**rpb10 DNA-directed RNA polymerases I, II, and III subunit RPABC5 in Schizosaccharomyces pombe [O13877]**

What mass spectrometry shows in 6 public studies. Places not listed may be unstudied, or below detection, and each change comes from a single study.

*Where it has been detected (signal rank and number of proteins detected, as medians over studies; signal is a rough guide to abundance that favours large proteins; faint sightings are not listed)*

cultured cells | rank 1300 of 2400 (3 studies, 1200 to 1900)

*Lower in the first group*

phosphate-free medium for 4 h vs before starvation — Schizosaccharomyces pombe whole-cell lysates — 1.5×
phosphate-free medium for 8 h vs before starvation — Schizosaccharomyces pombe whole-cell lysates — 1.9×
phosphate-free medium for 12 h vs before starvation — Schizosaccharomyces pombe whole-cell lysates — 2.1×
phosphate-free medium for 24 h vs before starvation — Schizosaccharomyces pombe whole-cell lysates — 2.4×
phosphate starvation for 12 h vs phosphate-replete medium — culture medium of Schizosaccharomyces pombe cells grown in defined synthetic medium for 12 h — 2.2× (n=3)

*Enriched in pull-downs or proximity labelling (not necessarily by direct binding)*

GFP-CENP-A (Cnp1) pull-down vs untagged control — anti-GFP pull-downs of MNase-solubilized chromatin from fission yeast cells — 8× (n=4)
Ino80-3HA pull-down vs untagged control — anti-HA pull-downs from fission yeast cells — quantified only in Ino80-HA bait (n=3)